**Proteome of human PC3 prostate cancer cells (DMSO vehicle) (1 to 231 of 9015)**

PC3 is an androgen receptor-negative prostate cancer cell line with mesenchymal-like features. The cells were treated with the DMSO vehicle for 48 hours as a control for a compound aimed at FOXA1/FOXA2. Whole-cell lysates were analysed by data-independent acquisition mass spectrometry.

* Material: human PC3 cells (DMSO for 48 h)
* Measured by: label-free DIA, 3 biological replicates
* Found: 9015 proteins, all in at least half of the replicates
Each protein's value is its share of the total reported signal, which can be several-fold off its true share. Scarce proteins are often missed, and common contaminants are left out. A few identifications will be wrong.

* Peptidyl-prolyl cis-trans isomerase A (PPIA)  0.61%
* Vimentin (VIM)  0.43%
* Peroxiredoxin-6 (PRDX6)  0.41%
* Annexin A5 (ANXA5)  0.38%
* Pyruvate kinase PKM (PKM)  0.37%
* Tubulin alpha-1C chain (TUBA1C)  0.36%
* Phosphoglycerate kinase 1 (PGK1)  0.36%
* Phosphoglycerate mutase 1 (PGAM1)  0.34%
* Profilin-1 (PFN1)  0.34%
* Protein disulfide-isomerase (P4HB)  0.34%
* 14-3-3 protein zeta/delta (YWHAZ)  0.33%
* Alpha-enolase (ENO1)  0.32%
* Nucleoside diphosphate kinase A (NME1)  0.32%
* Alpha-actinin-4 (ACTN4)  0.31%
* Heat shock protein HSP 90-beta (HSP90AB1)  0.31%
* Ubiquitin-ribosomal protein eS31 fusion protein (RPS27A)  0.31%
* L-lactate dehydrogenase B chain (LDHB)  0.3%
* Annexin A2 (ANXA2)  0.29%
* Heat shock cognate 71 kDa protein (HSPA8)  0.29%
* Tubulin beta-4B chain (TUBB4B)  0.29%
* Importin subunit beta-1 (KPNB1)  0.29%
* Actin, cytoplasmic 1 (ACTB)  0.28%
* Tubulin beta chain (TUBB)  0.28%
* Radixin (RDX)  0.27%
* Histone H1.4 (H1-4)  0.27%
* Small ribosomal subunit protein uS13 (RPS18)  0.27%
* ADP/ATP translocase 2 (SLC25A5)  0.27%
* Glucose-6-phosphate 1-dehydrogenase (G6PD)  0.27%
* Glyceraldehyde-3-phosphate dehydrogenase (GAPDH)  0.25%
* Exportin-2 (CSE1L)  0.25%
* Leucine-rich repeat-containing protein 59 (LRRC59)  0.25%
* Protein disulfide-isomerase A3 (PDIA3)  0.25%
* Large ribosomal subunit protein P1 (RPLP1)  0.24%
* Small ribosomal subunit protein uS4 (RPS9)  0.23%
* Plectin (PLEC)  0.23%
* Poly(rC)-binding protein 2 (PCBP2)  0.23%
* Small ribosomal subunit protein eS21 (RPS21)  0.23%
* Peroxiredoxin-1 (PRDX1)  0.22%
* Large ribosomal subunit protein uL4 (RPL4)  0.22%
* 14-3-3 protein beta/alpha (YWHAB)  0.22%
* L-lactate dehydrogenase A chain (LDHA)  0.22%
* 14-3-3 protein epsilon (YWHAE)  0.21%
* Large ribosomal subunit protein uL15 (RPL27A)  0.21%
* Small ribosomal subunit protein eS1 (RPS3A)  0.21%
* Spliceosome RNA helicase DDX39B (DDX39B)  0.2%
* Large ribosomal subunit protein eL15 (RPL15)  0.2%
* PDZ and LIM domain protein 1 (PDLIM1)  0.2%
* Adenosylhomocysteinase (AHCY)  0.2%
* Heat shock protein HSP 90-alpha (HSP90AA1)  0.2%
* Transketolase (TKT)  0.2%
* Filamin-A (FLNA)  0.19%
* SH3 domain-binding glutamic acid-rich-like protein 3 (SH3BGRL3)  0.19%
* Small ribosomal subunit protein uS3 (RPS3)  0.19%
* ATP synthase F(1) complex subunit beta, mitochondrial (ATP5F1B)  0.19%
* Elongation factor 2 (EEF2)  0.19%
* Tubulin beta-3 chain (TUBB3)  0.19%
* F-actin-capping protein subunit alpha-1 (CAPZA1)  0.19%
* Small ribosomal subunit protein uS11 (RPS14)  0.18%
* Polyadenylate-binding protein 1 (PABPC1)  0.18%
* Histone H2B type 1-K (H2BC12/H2BC4)  0.18%
* Heterogeneous nuclear ribonucleoprotein A1 (HNRNPA1)  0.18%
* Malate dehydrogenase, cytoplasmic (MDH1)  0.18%
* Small ribosomal subunit protein eS6 (RPS6)  0.18%
* Histone H4 (H4C1)  0.18%
* Cystatin-B (CSTB)  0.18%
* Triosephosphate isomerase (TPI1)  0.17%
* Vinculin (VCL)  0.17%
* Small ribosomal subunit protein eS10 (RPS10)  0.17%
* Filamin-B (FLNB)  0.17%
* Nucleosome assembly protein 1-like 1 (NAP1L1)  0.17%
* Cofilin-1 (CFL1)  0.17%
* 60 kDa heat shock protein, mitochondrial (HSPD1)  0.17%
* Calreticulin (CALR)  0.17%
* Peroxiredoxin-5, mitochondrial (PRDX5)  0.17%
* Transferrin receptor protein 1 (TFRC)  0.17%
* Annexin A7 (ANXA7)  0.16%
* Heterogeneous nuclear ribonucleoprotein U (HNRNPU)  0.16%
* Large ribosomal subunit protein eL13 (RPL13)  0.16%
* Small ribosomal subunit protein uS15 (RPS13)  0.16%
* Ras-related protein Rab-1B (RAB1B)  0.16%
* Large ribosomal subunit protein eL18 (RPL18)  0.16%
* Small COPII coat GTPase SAR1A (SAR1A)  0.16%
* Clathrin heavy chain 1 (CLTC)  0.16%
* Importin-5 (IPO5)  0.16%
* Galectin-1 (LGALS1)  0.15%
* Poly [ADP-ribose] polymerase 1 (PARP1)  0.15%
* Glucosidase 2 subunit beta (PRKCSH)  0.15%
* Heterogeneous nuclear ribonucleoproteins A2/B1 (HNRNPA2B1)  0.15%
* Matrin-3 (MATR3)  0.15%
* Nucleoside diphosphate kinase B (NME2)  0.15%
* Small ribosomal subunit protein uS2 (RPSA)  0.15%
* Endoplasmic reticulum chaperone BiP (HSPA5)  0.15%
* Retinaldehyde dehydrogenase 3 (ALDH1A3)  0.15%
* Staphylococcal nuclease domain-containing protein 1 (SND1)  0.15%
* Heat shock 70 kDa protein 1A (HSPA1A/HSPA1B)  0.15%
* Thioredoxin (TXN)  0.14%
* GTP-binding nuclear protein Ran (RAN)  0.14%
* Endoplasmin (HSP90B1)  0.14%
* Elongation factor Tu, mitochondrial (TUFM)  0.14%
* Eukaryotic initiation factor 4A-I (EIF4A1)  0.14%
* Chloride intracellular channel protein 1 (CLIC1)  0.14%
* Small ribosomal subunit protein RACK1 (RACK1)  0.14%
* Keratin, type II cytoskeletal 7 (KRT7)  0.14%
* Small ribosomal subunit protein eS7 (RPS7)  0.14%
* Transforming protein RhoA (RHOA)  0.14%
* Thioredoxin reductase 1, cytoplasmic (TXNRD1)  0.14%
* Transitional endoplasmic reticulum ATPase (VCP)  0.14%
* Myosin-9 (MYH9)  0.14%
* Small ribosomal subunit protein eS4, X isoform (RPS4X)  0.14%
* Integrin beta-1 (ITGB1)  0.13%
* Small ribosomal subunit protein eS12 (RPS12)  0.13%
* Heterogeneous nuclear ribonucleoprotein D0 (HNRNPD)  0.13%
* Elongation factor 1-alpha 1 (EEF1A1)  0.13%
* Large ribosomal subunit protein eL8 (RPL7A)  0.13%
* Keratin, type I cytoskeletal 19 (KRT19)  0.13%
* Poly(rC)-binding protein 1 (PCBP1)  0.13%
* Large ribosomal subunit protein eL14 (RPL14)  0.13%
* Plastin-2 (LCP1)  0.13%
* Fascin (FSCN1)  0.13%
* Peroxiredoxin-2 (PRDX2)  0.13%
* Calmodulin-1 (CALM1/CALM2/CALM3)  0.13%
* Eukaryotic translation initiation factor 5 (EIF5)  0.13%
* Myosin light polypeptide 6 (MYL6)  0.13%
* Transgelin-2 (TAGLN2)  0.13%
* T-complex protein 1 subunit alpha (TCP1)  0.13%
* Small ribosomal subunit protein uS7 (RPS5)  0.13%
* Heterogeneous nuclear ribonucleoprotein M (HNRNPM)  0.13%
* Tubulin alpha-4A chain (TUBA4A)  0.13%
* Small ribosomal subunit protein eS8 (RPS8)  0.13%
* Probable ATP-dependent RNA helicase DDX5 (DDX5)  0.12%
* ATP synthase F(0) complex subunit f, mitochondrial (ATP5MF)  0.12%
* Alpha-actinin-1 (ACTN1)  0.12%
* Neuroblast differentiation-associated protein AHNAK (AHNAK)  0.12%
* Small ribosomal subunit protein eS19 (RPS19)  0.12%
* Activated RNA polymerase II transcriptional coactivator p15 (SUB1)  0.12%
* Elongation factor 1-delta (EEF1D)  0.12%
* Fatty acid-binding protein 5 (FABP5)  0.12%
* Small nuclear ribonucleoprotein E (SNRPE)  0.12%
* Protein-glutamine gamma-glutamyltransferase 2 (TGM2)  0.12%
* Fructose-bisphosphate aldolase A (ALDOA)  0.12%
* Solute carrier family 25 member 3 (SLC25A3)  0.12%
* Small ribosomal subunit protein uS9 (RPS16)  0.12%
* Elongation factor 1-gamma (EEF1G)  0.12%
* Ubiquitin-like FUBI-ribosomal protein eS30 fusion protein (FAU)  0.12%
* Stress-induced-phosphoprotein 1 (STIP1)  0.12%
* Large ribosomal subunit protein P2 (RPLP2)  0.12%
* Splicing factor U2AF 65 kDa subunit (U2AF2)  0.12%
* Stress-70 protein, mitochondrial (HSPA9)  0.12%
* Protein transport protein Sec24C (SEC24C)  0.12%
* Small ribosomal subunit protein eS25 (RPS25)  0.11%
* Lactoylglutathione lyase (GLO1)  0.11%
* Far upstream element-binding protein 2 (KHSRP)  0.11%
* Importin subunit alpha-1 (KPNA2)  0.11%
* Malate dehydrogenase, mitochondrial (MDH2)  0.11%
* Bifunctional phosphoribosylaminoimidazole carboxylase/phosphoribosylaminoimidazole succinocarboxamide synthetase (PAICS)  0.11%
* Asparagine--tRNA ligase, cytoplasmic (NARS1)  0.11%
* Plastin-3 (PLS3)  0.11%
* Large ribosomal subunit protein eL20 (RPL18A)  0.11%
* Protein arginine N-methyltransferase 1 (PRMT1)  0.11%
* Serine/threonine-protein phosphatase 2A 65 kDa regulatory subunit A alpha isoform (PPP2R1A)  0.11%
* Large ribosomal subunit protein uL11 (RPL12)  0.11%
* Copine-1 (CPNE1)  0.11%
* Proteasome subunit alpha type-6 (PSMA6)  0.11%
* Large ribosomal subunit protein eL30 (RPL30)  0.11%
* Small ribosomal subunit protein uS17 (RPS11)  0.11%
* Large ribosomal subunit protein uL5 (RPL11)  0.11%
* Large ribosomal subunit protein eL24 (RPL24)  0.11%
* Regulator of chromosome condensation (RCC1)  0.11%
* Large ribosomal subunit protein uL10 (RPLP0)  0.11%
* Heterogeneous nuclear ribonucleoprotein H (HNRNPH1)  0.11%
* Large ribosomal subunit protein uL23 (RPL23A)  0.11%
* Puromycin-sensitive aminopeptidase (NPEPPS)  0.11%
* Cytoplasmic dynein 1 heavy chain 1 (DYNC1H1)  0.1%
* Large ribosomal subunit protein eL27 (RPL27)  0.1%
* Pre-mRNA-processing factor 19 (PRPF19)  0.1%
* Nucleophosmin (NPM1)  0.1%
* ATPase GET3 (GET3)  0.1%
* T-complex protein 1 subunit theta (CCT8)  0.1%
* T-complex protein 1 subunit eta (CCT7)  0.1%
* Large ribosomal subunit protein eL29 (RPL29)  0.1%
* UMP-CMP kinase (CMPK1)  0.099%
* Heterogeneous nuclear ribonucleoprotein K (HNRNPK)  0.099%
* Small ribosomal subunit protein uS8 (RPS15A)  0.099%
* Large ribosomal subunit protein eL6 (RPL6)  0.099%
* 6-phosphogluconate dehydrogenase, decarboxylating (PGD)  0.098%
* Calnexin (CANX)  0.098%
* Glucosamine 6-phosphate N-acetyltransferase (GNPNAT1)  0.098%
* Obg-like ATPase 1 (OLA1)  0.098%
* Large ribosomal subunit protein uL30 (RPL7)  0.097%
* Interleukin enhancer-binding factor 3 (ILF3)  0.096%
* Histone-binding protein RBBP7 (RBBP7)  0.096%
* Nucleolar RNA helicase 2 (DDX21)  0.095%
* Splicing factor, proline- and glutamine-rich (SFPQ)  0.095%
* WD repeat-containing protein 1 (WDR1)  0.095%
* Large ribosomal subunit protein uL18 (RPL5)  0.095%
* Purine nucleoside phosphorylase (PNP)  0.095%
* Large ribosomal subunit protein eL31 (RPL31)  0.095%
* Prefoldin subunit 3 (VBP1)  0.094%
* ATP synthase F(1) complex subunit alpha, mitochondrial (ATP5F1A)  0.094%
* Importin-4 (IPO4)  0.094%
* Guanine nucleotide-binding protein G(i) subunit alpha-2 (GNAI2)  0.094%
* Protein CutA (CUTA)  0.093%
* T-complex protein 1 subunit zeta-2 (CCT6B)  0.093%
* ATP-dependent RNA helicase A (DHX9)  0.093%
* Glucose-6-phosphate isomerase (GPI)  0.092%
* Probable ATP-dependent RNA helicase DDX6 (DDX6)  0.092%
* Heterogeneous nuclear ribonucleoprotein Q (SYNCRIP)  0.091%
* Small nuclear ribonucleoprotein Sm D3 (SNRPD3)  0.09%
* Heterogeneous nuclear ribonucleoprotein U-like protein 2 (HNRNPUL2)  0.09%
* Prelamin-A/C (LMNA)  0.09%
* Aspartate--tRNA ligase, cytoplasmic (DARS1)  0.09%
* Endoplasmic reticulum resident protein 29 (ERP29)  0.09%
* Ubiquitin-conjugating enzyme E2 variant 2 (UBE2V2)  0.09%
* Basigin (BSG)  0.089%
* ATP synthase F(0) complex subunit g, mitochondrial (ATP5MG)  0.089%
* ATP-dependent RNA helicase DDX39A (DDX39A)  0.089%
* Annexin A6 (ANXA6)  0.089%
* Ubiquitin-like protein ISG15 (ISG15)  0.088%
* Prosaposin (PSAP)  0.088%
* Proliferation-associated protein 2G4 (PA2G4)  0.088%
* Adenine phosphoribosyltransferase (APRT)  0.088%
* 14-3-3 protein theta (YWHAQ)  0.088%
* Splicing factor 3B subunit 2 (SF3B2)  0.087%
* X-ray repair cross-complementing protein 5 (XRCC5)  0.087%
* Protein disulfide-isomerase A6 (PDIA6)  0.087%
* Membrane-associated progesterone receptor component 1 (PGRMC1)  0.086%
* Actin-related protein 2/3 complex subunit 4 (ARPC4)  0.086%
* Translationally-controlled tumor protein (TPT1)  0.086%
* Fatty acid synthase (FASN)  0.085%
* UDP-N-acetylhexosamine pyrophosphorylase (UAP1)  0.085%
* NADH dehydrogenase [ubiquinone] 1 alpha subcomplex subunit 13 (NDUFA13)  0.085%

Vimentin, annexins A2 and A5, alpha-actinin-4, radixin and plectin rank highly alongside glycolytic enzymes and chaperones. This fits the mesenchymal, cytoskeleton-rich phenotype of PC3.